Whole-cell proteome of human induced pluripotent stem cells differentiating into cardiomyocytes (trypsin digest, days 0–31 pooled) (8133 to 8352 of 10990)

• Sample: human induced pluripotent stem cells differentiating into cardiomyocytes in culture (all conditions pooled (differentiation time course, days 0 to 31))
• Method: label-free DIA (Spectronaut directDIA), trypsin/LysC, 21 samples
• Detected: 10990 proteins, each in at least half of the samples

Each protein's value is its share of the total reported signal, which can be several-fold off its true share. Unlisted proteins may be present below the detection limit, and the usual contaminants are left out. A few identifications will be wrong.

8133. ZBTB11 Zinc finger and BTB domain-containing protein 11 [O95625]  4.2 ppm
8134. CADM3 Cell adhesion molecule 3 [Q8N126]  4.2 ppm
8135. CNKSR3 Connector enhancer of kinase suppressor of ras 3 [Q6P9H4]  4.2 ppm
8136. FES Tyrosine-protein kinase Fes/Fps [P07332]  4.2 ppm
8137. CYP4X1 Cytochrome P450 4X1 [Q8N118]  4.2 ppm
8138. FYN Tyrosine-protein kinase Fyn [P06241]  4.2 ppm
8139. RAB11FIP4 Rab11 family-interacting protein 4 [Q86YS3]  4.2 ppm, detected in 19 of 21
8140. MAGI3 Membrane-associated guanylate kinase, WW and PDZ domain-containing protein 3 [Q5TCQ9]  4.2 ppm
8141. SEMA6D Semaphorin-6D [Q8NFY4]  4.2 ppm, detected in 20 of 21
8142. RNF14 E3 ubiquitin-protein ligase RNF14 [Q9UBS8]  4.2 ppm
8143. MT1H Metallothionein-1H [P80294]  4.2 ppm, detected in 19 of 21
8144. IRF2 Interferon regulatory factor 2 [P14316]  4.2 ppm
8145. ENTPD5 Nucleoside diphosphate phosphatase ENTPD5 [O75356]  4.2 ppm
8146. POMT2 Protein O-mannosyl-transferase 2 [Q9UKY4]  4.2 ppm
8147. ZNF423 Zinc finger protein 423 [Q2M1K9]  4.2 ppm
8148. NFKB1 Nuclear factor NF-kappa-B p105 subunit [P19838]  4.2 ppm
8149. SLC25A36 Solute carrier family 25 member 36 [Q96CQ1]  4.2 ppm
8150. DTWD1 tRNA-uridine aminocarboxypropyltransferase 1 [Q8N5C7]  4.2 ppm, detected in 20 of 21
8151. MAPKAPK5 MAP kinase-activated protein kinase 5 [Q8IW41]  4.2 ppm
8152. WFIKKN1 WAP, Kazal, immunoglobulin, Kunitz and NTR domain-containing protein 1 [Q96NZ8]  4.2 ppm, detected in 18 of 21
8153. ENST00000598205_19 [ENST00000598205_19_19:50188190-50309787:]  4.2 ppm
8154. LDLRAP1 Low density lipoprotein receptor adapter protein 1 [Q5SW96]  4.2 ppm
8155. RENBP N-acylglucosamine 2-epimerase [P51606]  4.2 ppm
8156. FBXL15 F-box/LRR-repeat protein 15 [A0A0C4DFV0]  4.2 ppm
8157. SYN3 Synapsin-3 [O14994]  4.2 ppm, detected in 15 of 21
8158. PPP1R3D Protein phosphatase 1 regulatory subunit 3D [O95685]  4.2 ppm
8159. BDP1 Transcription factor TFIIIB component B'' homolog [A6H8Y1]  4.1 ppm
8160. MSTRG.94.2_1 [MSTRG.94.2_1_1:2228766-2306762:+]  4.1 ppm
8161. CENATAC Centrosomal AT-AC splicing factor [E9PJ16]  4.1 ppm, detected in 19 of 21
8162. ZNF7 Zinc finger protein 7 [P17097]  4.1 ppm
8163. SLC7A6 Y+L amino acid transporter 2 [Q92536]  4.1 ppm
8164. GPR180 Integral membrane protein GPR180 [Q86V85]  4.1 ppm
8165. KCTD14 BTB/POZ domain-containing protein KCTD14 [Q9BQ13]  4.1 ppm, detected in 17 of 21
8166. RFK Riboflavin kinase [Q969G6]  4.1 ppm
8167. SUSD2 Sushi domain-containing protein 2 [Q9UGT4]  4.1 ppm
8168. LATS1 Serine/threonine-protein kinase LATS1 [O95835]  4.1 ppm
8169. SLC9A8 Sodium/hydrogen exchanger 8 [Q9Y2E8]  4.1 ppm
8170. AUTS2 Autism susceptibility gene 2 protein [Q8WXX7]  4.1 ppm
8171. CLSPN Claspin [Q9HAW4]  4.1 ppm, detected in 20 of 21
8172. ARL4C ADP-ribosylation factor-like protein 4C [P56559]  4.1 ppm, detected in 19 of 21
8173. ZNF91 Zinc finger protein 91 [Q05481]  4.1 ppm
8174. ODF2L Protein BCAP [Q9ULJ1]  4.1 ppm
8175. MLXIP MLX-interacting protein [Q9HAP2]  4.1 ppm
8176. SRGAP1 SLIT-ROBO Rho GTPase-activating protein 1 [Q7Z6B7]  4.1 ppm
8177. COX7B Cytochrome c oxidase subunit 7B, mitochondrial [P24311]  4.1 ppm
8178. ARMCX4 Armadillo repeat-containing X-linked protein 4 [Q5H9R4]  4.1 ppm
8179. DNAJC30 DnaJ homolog subfamily C member 30, mitochondrial [Q96LL9]  4.1 ppm
8180. CCP110 Centriolar coiled-coil protein of 110 kDa [O43303]  4.1 ppm
8181. WDSUB1 WD repeat, SAM and U-box domain-containing protein 1 [Q8N9V3]  4.1 ppm
8182. ZFAND2B AN1-type zinc finger protein 2B [Q8WV99]  4.1 ppm
8183. PPP1R35 Protein phosphatase 1 regulatory subunit 35 [Q8TAP8]  4.1 ppm
8184. METAP1D Methionine aminopeptidase 1D, mitochondrial [Q6UB28]  4.1 ppm
8185. ERC2 ERC protein 2 [O15083]  4.1 ppm
8186. NEK1 Serine/threonine-protein kinase Nek1 [Q96PY6]  4.1 ppm
8187. FAM219B Protein FAM219B [Q5XKK7]  4.1 ppm
8188. CDC42BPG Serine/threonine-protein kinase MRCK gamma [Q6DT37]  4.1 ppm
8189. AMPH Amphiphysin [P49418]  4.1 ppm
8190. PDGFD Platelet-derived growth factor D [Q9GZP0]  4.1 ppm, detected in 19 of 21
8191. ANKRD49 Ankyrin repeat domain-containing protein 49 [Q8WVL7]  4.1 ppm
8192. THAP9 DNA transposase THAP9 [Q9H5L6]  4.1 ppm
8193. SOCS2 Suppressor of cytokine signaling 2 [O14508]  4.1 ppm, detected in 20 of 21
8194. KNL1 Outer kinetochore KNL1 complex subunit KNL1 [Q8NG31]  4.1 ppm
8195. SLC23A2 Solute carrier family 23 member 2 [Q9UGH3]  4.1 ppm
8196. MARVELD3 MARVEL domain-containing protein 3 [Q96A59]  4.1 ppm, detected in 16 of 21
8197. ATL1 Atlastin-1 [A0A804HLC1]  4.1 ppm
8198. PTPN4 Tyrosine-protein phosphatase non-receptor type 4 [P29074]  4.1 ppm
8199. RARA Retinoic acid receptor alpha [P10276]  4.1 ppm
8200. SNAPC4 snRNA-activating protein complex subunit 4 [Q5SXM2]  4.1 ppm
8201. ATP8B2 Phospholipid-transporting ATPase ID [P98198]  4.1 ppm
8202. B3GALNT2 UDP-GalNAc:beta-1,3-N-acetylgalactosaminyltransferase 2 [Q8NCR0]  4.1 ppm
8203. TMEM102 Transmembrane protein 102 [Q8N9M5]  4 ppm
8204. CNTNAP3 Contactin-associated protein-like 3 [Q9BZ76]  4 ppm
8205. IFNGR1 Interferon gamma receptor 1 [P15260]  4 ppm
8206. C19orf12 Protein C19orf12 [Q9NSK7]  4 ppm
8207. NDEL1 Nuclear distribution protein nudE-like 1 [Q9GZM8]  4 ppm
8208. COA8 Cytochrome c oxidase assembly factor 8 [Q96IL0]  4 ppm
8209. C9orf72 Guanine nucleotide exchange factor C9orf72 [Q96LT7]  4 ppm
8210. ASPHD2 Aspartate beta-hydroxylase domain-containing protein 2 [Q6ICH7]  4 ppm
8211. PPP2R3B Serine/threonine-protein phosphatase 2A regulatory subunit B'' subunit beta [Q9Y5P8]  4 ppm
8212. PBLD Phenazine biosynthesis-like domain-containing protein [P30039]  4 ppm
8213. TANC1 Protein TANC1 [Q9C0D5]  4 ppm
8214. ZNF827 Zinc finger protein 827 [H0Y9M2]  4 ppm
8215. CINP Cyclin-dependent kinase 2-interacting protein [Q9BW66]  4 ppm
8216. CHPT1 Cholinephosphotransferase 1 [Q8WUD6]  4 ppm
8217. CHKA Choline kinase alpha [P35790]  4 ppm
8218. ALDH1A1 Aldehyde dehydrogenase 1A1 [P00352]  4 ppm
8219. CBARP Voltage-dependent calcium channel beta subunit-associated regulatory protein [Q8N350]  4 ppm
8220. HYAL2 Hyaluronidase-2 [Q12891]  4 ppm
8221. DGUOK Deoxyguanosine kinase, mitochondrial [Q16854]  4 ppm
8222. FZD3 Frizzled-3 [Q9NPG1]  4 ppm
8223. BLOC1S6 Biogenesis of lysosome-related organelles complex 1 subunit 6 [Q9UL45]  4 ppm
8224. MGMT Methylated-DNA--protein-cysteine methyltransferase [P16455]  4 ppm
8225. MTERF1 Transcription termination factor 1, mitochondrial [Q99551]  4 ppm
8226. PAIP2B Polyadenylate-binding protein-interacting protein 2B [Q9ULR5]  4 ppm
8227. KLHL11 Kelch-like protein 11 [Q9NVR0]  4 ppm
8228. MAFF Transcription factor MafF [Q9ULX9]  4 ppm
8229. USP20 Ubiquitin carboxyl-terminal hydrolase 20 [Q9Y2K6]  4 ppm
8230. PRKAG2 Protein kinase AMP-activated non-catalytic subunit gamma 2 [E9PGP6]  4 ppm
8231. PIGH Phosphatidylinositol N-acetylglucosaminyltransferase subunit H [Q14442]  4 ppm
8232. ZNF329 Zinc finger protein 329 [Q86UD4]  4 ppm
8233. GRTP1 Growth hormone-regulated TBC protein 1 [Q5TC63]  4 ppm
8234. TMEM67 Meckelin [Q5HYA8]  4 ppm
8235. RBKS Ribokinase [Q9H477]  4 ppm
8236. MAP3K2 Mitogen-activated protein kinase kinase kinase 2 [Q9Y2U5]  4 ppm
8237. ZNRF1 E3 ubiquitin-protein ligase ZNRF1 [Q8ND25]  4 ppm
8238. ADAM22 Disintegrin and metalloproteinase domain-containing protein 22 [Q9P0K1]  4 ppm
8239. STARD4 StAR-related lipid transfer protein 4 [Q96DR4]  4 ppm
8240. PLEKHA3 Pleckstrin homology domain-containing family A member 3 [Q9HB20]  4 ppm
8241. MIER3 Mesoderm induction early response protein 3 [Q7Z3K6]  4 ppm
8242. TFAP2A Transcription factor AP-2-alpha [P05549]  4 ppm, detected in 18 of 21
8243. GALNT11 Polypeptide N-acetylgalactosaminyltransferase 11 [Q8NCW6]  4 ppm
8244. CHD9 Chromodomain-helicase-DNA-binding protein 9 [Q3L8U1]  4 ppm
8245. CYTH3 Cytohesin-3 [O43739]  4 ppm
8246. PSKH1 Serine/threonine-protein kinase H1 [P11801]  4 ppm
8247. RFX7 DNA-binding protein RFX7 [Q2KHR2]  4 ppm
8248. COX10 Protoheme IX farnesyltransferase, mitochondrial [Q12887]  4 ppm
8249. DENND5A DENN domain-containing protein 5A [Q6IQ26]  4 ppm
8250. CLCN4 H(+)/Cl(-) exchange transporter 4 [P51793]  4 ppm
8251. ZNF205 Transcriptional repressor RHIT [O95201]  4 ppm
8252. ZNF320 Zinc finger protein 320 [A2RRD8]  4 ppm
8253. NDUFAF8 NADH dehydrogenase [ubiquinone] 1 alpha subcomplex assembly factor 8 [A1L188]  4 ppm
8254. FRMD6 FERM domain-containing protein 6 [Q96NE9]  4 ppm
8255. ZNF202 Zinc finger protein 202 [O95125]  4 ppm
8256. METTL5 rRNA N(6)-adenosine-methyltransferase METTL5 [Q9NRN9]  4 ppm
8257. ZNF197 Zinc finger protein 197 [O14709]  4 ppm
8258. TRAF5 TNF receptor-associated factor 5 [O00463]  4 ppm, detected in 18 of 21
8259. INO80B INO80 complex subunit B [Q9C086]  3.9 ppm
8260. ENKD1 Enkurin domain-containing protein 1 [Q9H0I2]  3.9 ppm
8261. TMEM132C Transmembrane protein 132C [Q8N3T6]  3.9 ppm, detected in 20 of 21
8262. PIDD1 PIDD1 alternative open reading frame protein [C0HMD6]  3.9 ppm
8263. SBK1 Serine/threonine-protein kinase SBK1 [Q52WX2]  3.9 ppm
8264. BNIP2 BCL2/adenovirus E1B 19 kDa protein-interacting protein 2 [Q12982]  3.9 ppm
8265. FAM98C Protein FAM98C [Q17RN3]  3.9 ppm
8266. GPAM Glycerol-3-phosphate acyltransferase 1, mitochondrial [Q9HCL2]  3.9 ppm
8267. PIK3CD Phosphatidylinositol 4,5-bisphosphate 3-kinase catalytic subunit delta isoform [O00329]  3.9 ppm
8268. MSTRG.26092.1_4 [MSTRG.26092.1_4_4:183097692-183315726:+]  3.9 ppm
8269. EEIG2 EEIG family member 2 [Q5T8I3]  3.9 ppm
8270. CPAP Centrosomal P4.1-associated protein [Q9HC77]  3.9 ppm
8271. SESN3 Sestrin-3 [P58005]  3.9 ppm
8272. TRIM55 Tripartite motif-containing protein 55 [Q9BYV6]  3.9 ppm, detected in 14 of 21
8273. KIAA0930 Uncharacterized protein KIAA0930 [Q6ICG6]  3.9 ppm
8274. MYBL2 Myb-related protein B [P10244]  3.9 ppm, detected in 19 of 21
8275. NEURL4 Neuralized-like protein 4 [Q96JN8]  3.9 ppm
8276. ZNF496 Zinc finger protein 496 [Q96IT1]  3.9 ppm
8277. SLFN5 Schlafen family member 5 [Q08AF3]  3.9 ppm
8278. SMAD6 Mothers against decapentaplegic homolog 6 [O43541]  3.9 ppm
8279. SLX1A Structure-specific endonuclease subunit SLX1 [Q9BQ83]  3.9 ppm
8280. RTN4RL2 Reticulon-4 receptor-like 2 [Q86UN3]  3.9 ppm
8281. PLEKHA8 Pleckstrin homology domain-containing family A member 8 [Q96JA3]  3.9 ppm
8282. CUEDC1 CUE domain-containing protein 1 [Q9NWM3]  3.9 ppm
8283. PDE3B cGMP-inhibited 3',5'-cyclic phosphodiesterase 3B [Q13370]  3.9 ppm
8284. GALNT10 Polypeptide N-acetylgalactosaminyltransferase 10 [Q86SR1]  3.9 ppm
8285. TMEM104 Transmembrane protein 104 [B4DKL7]  3.9 ppm
8286. TMEM260 Protein O-mannosyl-transferase TMEM260 [Q9NX78]  3.9 ppm
8287. ZEB2 Zinc finger E-box-binding homeobox 2 [O60315]  3.9 ppm, detected in 18 of 21
8288. LIMD2 LIM domain-containing protein 2 [Q9BT23]  3.9 ppm
8289. CDPF1 Cysteine-rich DPF motif domain-containing protein 1 [Q6NVV7]  3.9 ppm
8290. FAM124A Protein FAM124A [Q86V42]  3.9 ppm, detected in 17 of 21
8291. DIS3L DIS3-like exonuclease 1 [Q8TF46]  3.9 ppm
8292. ZNF507 Zinc finger protein 507 [Q8TCN5]  3.9 ppm
8293. IGFBPL1 Insulin-like growth factor-binding protein-like 1 [Q8WX77]  3.9 ppm
8294. AKAP7 A-kinase anchor protein 7 isoform gamma [Q9P0M2]  3.9 ppm
8295. PPP1R37 Protein phosphatase 1 regulatory subunit 37 [O75864]  3.9 ppm
8296. PRRG3 Transmembrane gamma-carboxyglutamic acid protein 3 [Q9BZD7]  3.9 ppm
8297. TIGD2 Tigger transposable element-derived protein 2 [Q4W5G0]  3.9 ppm
8298. ZNF100 Zinc finger protein 100 [Q8IYN0]  3.9 ppm
8299. CHRM3 Muscarinic acetylcholine receptor M3 [P20309]  3.9 ppm, detected in 20 of 21
8300. NELL1 Protein kinase C-binding protein NELL1 [Q92832]  3.9 ppm, detected in 16 of 21
8301. DPP4 Dipeptidyl peptidase 4 [P27487]  3.9 ppm
8302. EPS8 Epidermal growth factor receptor kinase substrate 8 [Q12929]  3.8 ppm
8303. PANK1 Pantothenate kinase 1 [Q8TE04]  3.8 ppm
8304. SLC25A52 Mitochondrial nicotinamide adenine dinucleotide transporter SLC25A52 [Q3SY17]  3.8 ppm
8305. MAST2 Microtubule-associated serine/threonine-protein kinase 2 [Q6P0Q8]  3.8 ppm
8306. ARHGAP18 Rho GTPase-activating protein 18 [Q8N392]  3.8 ppm
8307. MMRN2 Multimerin-2 [Q9H8L6]  3.8 ppm, detected in 19 of 21
8308. MARCHF6 E3 ubiquitin-protein ligase MARCHF6 [O60337]  3.8 ppm
8309. ELOVL4 Very long chain fatty acid elongase 4 [Q9GZR5]  3.8 ppm
8310. LIN7B Protein lin-7 homolog B [Q9HAP6]  3.8 ppm
8311. DONSON Protein downstream neighbor of Son [Q9NYP3]  3.8 ppm
8312. UTP14C U3 small nucleolar RNA-associated protein 14 homolog C [Q5TAP6]  3.8 ppm, detected in 20 of 21
8313. TOB2 Protein Tob2 [Q14106]  3.8 ppm
8314. EPOP Elongin BC and Polycomb repressive complex 2-associated protein [A6NHQ4]  3.8 ppm
8315. TEX30 Testis-expressed protein 30 [Q5JUR7]  3.8 ppm, detected in 20 of 21
8316. KRCC1 Lysine-rich coiled-coil protein 1 [Q9NPI7]  3.8 ppm
8317. NECTIN3 Nectin-3 [Q9NQS3]  3.8 ppm
8318. FGFRL1 Fibroblast growth factor receptor-like 1 [Q8N441]  3.8 ppm
8319. PLEKHJ1 Pleckstrin homology domain-containing family J member 1 [Q9NW61]  3.8 ppm
8320. HIF1A Hypoxia-inducible factor 1-alpha [Q16665]  3.8 ppm
8321. SENP5 Sentrin-specific protease 5 [Q96HI0]  3.8 ppm
8322. WIPF3 WAS/WASL-interacting protein family member 3 [A6NGB9]  3.8 ppm
8323. CYRIA CYFIP-related Rac1 interactor A [Q9H0Q0]  3.8 ppm, detected in 20 of 21
8324. ACBD7 Acyl-CoA-binding domain-containing protein 7 [Q8N6N7]  3.8 ppm
8325. ZRSR2 U2 small nuclear ribonucleoprotein auxiliary factor 35 kDa subunit-related protein 2 [Q15696]  3.8 ppm
8326. NUDT6 Nucleoside diphosphate-linked moiety X motif 6 [P53370]  3.8 ppm
8327. SNAPC3 snRNA-activating protein complex subunit 3 [Q92966]  3.8 ppm
8328. IFT70A Intraflagellar transport protein 70A [Q86WT1]  3.8 ppm
8329. ZC3H3 Zinc finger CCCH domain-containing protein 3 [Q8IXZ2]  3.8 ppm
8330. PKP4 Plakophilin-4 [Q99569]  3.8 ppm
8331. C15orf40 UPF0235 protein C15orf40 [Q8WUR7]  3.8 ppm
8332. NAGPA N-acetylglucosamine-1-phosphodiester alpha-N-acetylglucosaminidase [Q9UK23]  3.8 ppm
8333. LRCH2 Leucine-rich repeat and calponin homology domain-containing protein 2 [Q5VUJ6]  3.8 ppm
8334. CPQ Carboxypeptidase Q [Q9Y646]  3.8 ppm
8335. ID3 DNA-binding protein inhibitor ID-3 [Q02535]  3.8 ppm
8336. FAM110A Protein FAM110A [Q9BQ89]  3.8 ppm
8337. ZMYM6 Zinc finger MYM-type protein 6 [O95789]  3.8 ppm
8338. ZNF93 Zinc finger protein 93 [P35789]  3.8 ppm
8339. CES2 Cocaine esterase [O00748]  3.8 ppm
8340. FBRSL1 Fibrosin like 1 [A0A7P0Z485]  3.8 ppm
8341. FHIP1B FHF complex subunit HOOK-interacting protein 1B [Q8N612]  3.8 ppm
8342. CDH4 Cadherin-4 [P55283]  3.8 ppm, detected in 18 of 21
8343. C2CD3 C2 domain-containing protein 3 [Q4AC94]  3.8 ppm
8344. B4GALT3 Beta-1,4-galactosyltransferase 3 [O60512]  3.8 ppm
8345. CABLES2 CDK5 and ABL1 enzyme substrate 2 [Q9BTV7]  3.8 ppm
8346. HEG1 Protein HEG homolog 1 [A0A994J6K3]  3.7 ppm
8347. VAMP4 Vesicle-associated membrane protein 4 [O75379]  3.7 ppm
8348. SLC25A40 Mitochondrial glutathione transporter SLC25A40 [Q8TBP6]  3.7 ppm
8349. CENPK Centromere protein K [Q9BS16]  3.7 ppm, detected in 19 of 21
8350. CAMKMT Calmodulin-lysine N-methyltransferase [Q7Z624]  3.7 ppm
8351. TESK2 Dual specificity testis-specific protein kinase 2 [Q96S53]  3.7 ppm
8352. NPRL2 GATOR1 complex protein NPRL2 [Q8WTW4]  3.7 ppm